**tse4, Toxin protein Tse4, Pseudomonas aeruginosa**

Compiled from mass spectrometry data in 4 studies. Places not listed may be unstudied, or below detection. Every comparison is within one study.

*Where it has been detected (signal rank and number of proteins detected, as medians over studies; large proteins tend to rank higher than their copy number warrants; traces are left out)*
cultured cells; no. 1900 of 3800 (4 studies, 1100 to 2300)

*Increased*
carbenicillin (4 h) vs untreated 4 h control, in Pseudomonas aeruginosa clinical isolate LESB58 grown in cation-adjusted Mueller-Hinton broth: 2.9x (n=4)

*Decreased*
hydrogen peroxide (2 h) vs untreated 2 h control, in Pseudomonas aeruginosa clinical isolate LESB58 grown in cation-adjusted Mueller-Hinton broth: 2.2x (n=4)